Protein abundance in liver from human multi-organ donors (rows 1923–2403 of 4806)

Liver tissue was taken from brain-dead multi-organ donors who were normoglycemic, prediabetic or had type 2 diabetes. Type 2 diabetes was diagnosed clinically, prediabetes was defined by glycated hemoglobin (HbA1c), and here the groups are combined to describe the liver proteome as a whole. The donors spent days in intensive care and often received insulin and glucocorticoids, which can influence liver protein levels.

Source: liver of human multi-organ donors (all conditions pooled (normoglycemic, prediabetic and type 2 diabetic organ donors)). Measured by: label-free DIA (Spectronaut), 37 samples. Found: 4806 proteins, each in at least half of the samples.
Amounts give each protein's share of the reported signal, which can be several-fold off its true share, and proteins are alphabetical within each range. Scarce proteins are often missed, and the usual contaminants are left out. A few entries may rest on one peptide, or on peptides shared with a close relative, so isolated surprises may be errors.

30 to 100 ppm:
gene name	protein id
ABCC2	Q92887
ABCC3	O15438
ACAD8	Q9UKU7
ACADL	P28330
ACBD3	Q9H3P7
ACSL3	O95573
ACYP2	P14621
ADD1	P35611
AFDN	P55196
AHCYL2	Q96HN2
ALPL	P05186
AMPD2	Q01433
AP2A1	O95782
ARHGEF6	Q15052
ARL1	P40616
ARSD	P51689
ATP2B4	P23634
ATP6AP2	A0A1B0GTU8
ATP6V1E1	P36543
AZGP1	P25311
B4E1Z4	B4E1Z4
BASP1	P80723
BCAM	P50895
BCL2L13	Q9BXK5
BCO2	Q9BYV7
BIN1	O00499
BPI	P17213
BUB3	O43684
C9	P02748
CAPG	P40121
CARS2	Q9HA77
CBX3	Q13185
CD44	P16070
CD82	P27701
CDC37	Q16543
CDS2	O95674
CHMP2A	O43633
CLPX	O76031
CLUH	O75153
CLYBL	Q8N0X4
COPS4	Q9BT78
COQ8A	Q8NI60
CPA3	P15088
CPSF7	Q8N684
CRACD	Q6ZU35
CRK	P46108
CTBP1	Q13363
CYRIB	Q9NUQ9
CZIB	Q9NWV4
DAG1	Q14118
DAP	P51397
DCPS	Q96C86
DDX39A	O00148
DEK	P35659
DERA	Q9Y315
DES	P17661
DMTN	Q08495
DPY19L1	A0A1B0GW05
DPYD	Q12882
DTYMK	P23919
EDF1	O60869
EFHD1	Q9BUP0
EIF3J	O75822
EIF4EBP1	Q13541
EIF4H	Q15056
EIF5	P55010
ENG	P17813
EP400	Q96L91
EPB41L2	O43491
ERG28	Q9UKR5
ETFRF1	Q6IPR1
F9	P00740
FAM114A1	Q8IWE2
FCGR2B	P31994
FCGRT	P55899
FERMT3	Q86UX7
FIBP	O43427
FSCN1	Q16658
FUCA1	P04066
GAR1	Q9NY12
GCA	P28676
GCLM	P48507
GCN1	Q92616
GFM1	Q96RP9
GHITM	Q9H3K2
GLYATL1	Q969I3
GLYR1	Q49A26
GNA11	P29992
GNB4	Q9HAV0
GNPNAT1	Q96EK6
GOLGA4	Q13439
GPX2	P18283
GSPT1	P15170
GSTM2	P28161
GSTM3	P21266
HDAC2	Q92769
HDAC6	Q9UBN7
HDDC3	Q8N4P3
HMBS	P08397
HPCAL1	P37235
HPRT1	P00492
HSD17B7	P56937
HTRA2	O43464
IAH1	Q2TAA2
IBA57	Q5T440
IPO5	O00410
ITGB2	P05107
KDSR	Q06136
KIAA1671	Q9BY89
KPNA1	P52294
KPNA6	O60684
KRAS	P01116
L2HGDH	Q9H9P8
LAGE3	Q14657
LARP4	Q71RC2
LGALS3BP	Q08380
LGALS8	O00214
LIMS1	P48059
LSM6	P62312
LSM8	O95777
M6PR	P20645
MAGOH/MAGOHB	P61326
MAGT1	Q9H0U3
MANF	P55145
MAPRE3	Q9UPY8
MARS1	P56192
ME1	P48163
MECR	Q9BV79
MGMT	P16455
MIA2	Q96PC5
MLYCD	O95822
MNDA	P41218
MPDU1	O75352
MRPL58	Q14197
MT-CO1	P00395
MT-CO3	P00414
MT-ND3	P03897
MT1E	P04732
MTHFS	P49914
MTPN	P58546
MVD	P53602
MYLK	Q15746
NASP	P49321
NAT8	Q9UHE5
NCLN	Q969V3
NDUFA11	Q86Y39
NDUFA6	P56556
NDUFB3	O43676
NDUFC2	O95298
NECTIN2	Q92692
NID1	P14543
NLN	Q9BYT8
NPC2	P61916
OPLAH	O14841
OXSM	Q9NWU1
PALM2AKAP2	Q9Y2D5
PALS2	Q9NZW5
PCM1	Q15154
PDCD10	Q9BUL8
PDCD4	Q53EL6
PDCD6	O75340
PDE4DIP	Q5VU43
PDF	Q9HBH1
PDXP	Q96GD0
PEA15	Q15121
PEF1	Q9UBV8
PEX14	O75381
PFDN6	O15212
PHKB	Q93100
PHKG2	P15735
PI4KA	P42356
PIN1	Q13526
PIN4	Q9Y237
PITPNA	Q00169
PITPNB	P48739
PITRM1	Q5JRX3
PLBD2	Q8NHP8
PLG	P00747
PLIN2	Q99541
PLIN3	O60664
PNKD	Q8N490
PPP2R2A	P63151
PPP5C	P53041
PPT1	P50897
PREP	P48147
PRKAG1	P54619
PRMT1	Q99873
PRPS2	P11908
PSIP1	O75475
PSMD12	O00232
PSMD13	Q9UNM6
PSMD14	O00487
PTGR2	Q8N8N7
PTGR3	Q8N4Q0
PYM1	Q9BRP8
QNG1	Q5T6V5
RAB5A	P20339
RAP2B	P61225
RBBP7	Q16576
RBM34	P42696
RBM39	Q14498
RBM47	A0AV96
RHOT2	Q8IXI1
RMDN2	Q96LZ7
RNF126	Q9BV68
RNPS1	Q15287
RPE	Q96AT9
RPL37A	P61513
RSL1D1	O76021
RTCB	Q9Y3I0
RUVBL1	Q9Y265
RUVBL2	Q9Y230
SBDS	Q9Y3A5
SCO2	O43819
SDF2	Q99470
SEC11C	Q9BY50
SEC24B	O95487
SEC62	Q99442
SEC63	Q9UGP8
SEPHS1	P49903
SEPTIN9	Q9UHD8
SERPINB9	P50453
SERPINH1	P50454
SF3B1	O75533
SF3B3	Q15393
SFXN2	Q96NB2
SFXN5	Q8TD22
SH3BGRL2	Q9UJC5
SHPK	Q9UHJ6
SIAE	Q9HAT2
SLC13A5	Q86YT5
SLC27A3	Q5K4L6
SLC67A1	Q96BI1
SNRNP70	P08621
SNRPC	P09234
SNTB2	Q13425
SNX1	Q13596
SORBS3	O60504
SPCS1	Q9Y6A9
SPON1	Q9HCB6
SPTBN2	O15020
SRM	P19623
SRP14	P37108
SRP54	P61011
SRRT	Q9BXP5
SRSF10	O75494
STRAP	Q9Y3F4
STX12	Q86Y82
STX7	O15400
SUCLA2	Q9P2R7
SYNM	O15061
THBS1	P07996
THEM6	Q8WUY1
THOP1	P52888
TIMM10	P62072
TIMM8B	Q9Y5J9
TJP1	Q07157
TLCD4	Q96MV1
TMED1	Q13445
TMED5	Q9Y3A6
TMEM11	P17152
TMEM167A	Q8TBQ9
TMEM176B	Q3YBM2
TMUB1	Q9BVT8
TNC	P24821
TOM1	O60784
TOMM22	Q9NS69
TOMM40	O96008
TOR1AIP1	Q5JTV8
TRRAP	F2Z2U4
TSFM	P43897
TSPO	P30536
UBA6	A0AVT1
UBL5	Q9BZL1
UFC1	Q9Y3C8
UFSP2	Q9NUQ7
UMPS	P11172
USP40	Q9NVE5
VASP	P50552
VIL1	P09327
VPS4B	O75351
VTA1	Q9NP79
WASF2	Q9Y6W5
WBP2	Q969T9
XPNPEP3	Q9NQH7
YME1L1	Q96TA2
ZNF207	O43670
ZNRD2	O60232

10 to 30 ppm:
gene	accession
ACBD5	Q5T8D3
ACOT9	Q9Y305
ADD3	Q9UEY8
AGRN	O00468
ALCAM	Q13740
ALDH18A1	P54886
ALG2	Q9H553
ALG5	Q9Y673
AP1G1	O43747
AP1S1	P61966
API5	Q9BZZ5
ARHGAP25	P42331
ARHGEF1	M0QZR4
ARL3	P36405
ASCC3	Q8N3C0
ATP6V1F	Q16864
AUP1	Q9Y679
BCS1L	Q9Y276
BET1	O15155
BPNT1	O95861
C1R	P00736
C4B	P0C0L5
CAPN2	P17655
CARS1	P49589
CBX1	P83916
CCAR2	Q8N163
CD151	P48509
CD36	P16671
CD47	Q08722
CD9	P21926
CLINT1	Q14677
CLN3	A0A1B0GV71
CMAS	Q8NFW8
CNIH4	Q9P003
CNN2	Q99439
COA3	Q9Y2R0
COBLL1	Q53SF7
COG2	Q14746
COPS2	P61201
COQ5	Q5HYK3
COQ6	Q9Y2Z9
COX17	Q14061
CREB3L3	Q68CJ9
CRTAP	O75718
CSDE1	O75534
DNAJA4	Q8WW22
DNAJB1	P25685
DNAJC3	Q13217
DPY30	Q9C005
DRG1	Q9Y295
DYNLT3	P51808
EIF1AX	P47813
EIF3E	P60228
EIF3G	O75821
EIF3H	O15372
EIF3M	Q7L2H7
EIF4A3	P38919
ENOSF1	Q7L5Y1
ENPP1	P22413
ERGIC3	Q9Y282
ERLIN1	O75477
FAM120A	Q9NZB2
FAM98B	Q52LJ0
FARSA	Q9Y285
FDFT1	P37268
FNDC3B	Q53EP0
GAS2	O43903
GCAT	O75600
GLRX5	Q86SX6
GOSR1	E9PCW1
GPR107	Q5VW38
GSTT2B	P0CG30
GTF2I	P78347
GYG1	P46976
H1-10	Q92522
HACD2	Q6Y1H2
HACD3	Q9P035
HAO2	Q9NYQ3
HLA-DPA1	P20036
HSBP1	O75506
IDH3B	O43837
IDH3G	P51553
IPO7	O95373
IST1	P53990
ITIH2	P19823
ITIH4	Q14624
JPT2	Q9H910
KARS1	Q15046
KPNA3	O00505
KYNU	Q16719
LAMTOR1	Q6IAA8
LANCL2	Q9NS86
LARP1	Q6PKG0
LARS1	Q9P2J5
LBR	Q14739
LETM1	O95202
LUC7L2	Q9Y383
LY75	O60449
LYPLA2	O95372
LYVE1	Q9Y5Y7
MAN1A1	P33908
MAN2B1	O00754
MAP2K2	P36507
MB	P02144
MECP2	P51608
MEMO1	Q9Y316
MIEN1	Q9BRT3
MPI	P34949
MRPL22	Q9NWU5
MRPL41	Q8IXM3
MVK	Q03426
NAGS	Q8N159
NCF2	P19878
NDUFAF2	Q8N183
NEU1	Q99519
NFIC	P08651
NIBAN1	Q9BZQ8
NIF3L1	Q9GZT8
NME3	Q13232
NUDT21	O43809
OLFML3	Q9NRN5
OS9	Q13438
P4HA1	P13674
PAIP1	Q9H074
PDXDC1	Q6P996
PFDN2	Q9UHV9
PFN2	P35080
PHF5A	Q7RTV0
PICALM	Q13492
PIR	O00625
PLEKHA8	J3KQS5
PLGRKT	Q9HBL7
PNPT1	Q8TCS8
PPL	O60437
PPM1A	P35813
PRKAB2	O43741
PRKACA	P17612
PSMD9	O00233
PTPN11	Q06124
PTPRC	P08575
RAP2C	Q9Y3L5
RETREG2	Q8NC44
RMDN1	Q96DB5
RPA3	P35244
RPRD1B	Q9NQG5
RRAS2	P62070
SCRIB	Q14160
SCYL1	Q96KG9
SEC16A	O15027
SEC24A	O95486
SEC24D	O94855
SERPINB6	P35237
SLC30A1	Q9Y6M5
SLC43A1	O75387
SLC4A1	P02730
SNAP23	O00161
SNRNP200	O75643
SNRPB2	P08579
SNRPF	P62306
SNX18	Q96RF0
SNX6	Q9UNH7
SRP68	Q9UHB9
SRSF11	Q05519
STUB1	Q9UNE7
SULT1E1	P49888
SUN2	Q9UH99
TAF15	Q92804
TCEA1	P23193
THUMPD1	Q9NXG2
TIAL1	Q01085
TIMM44	O43615
TIMP1	P01033
TINAGL1	Q9GZM7
TMEM120A	Q9BXJ8
TMEM30A	Q9NV96
TMEM82	A0PJX8
TMOD1	P28289
TMX4	Q9H1E5
TNS2	Q63HR2
TRAPPC3	O43617
TRMT112	Q9UI30
TTLL12	Q14166
TTPA	P49638
TUBA8	Q9NY65
UBQLN1	Q9UMX0
UBXN1	Q04323
UGT1A3	P35503
UPF1	Q92900
USP14	P54578
USP9X	Q93008
VWA8	A3KMH1
WWP1	Q9H0M0
XPO1	O14980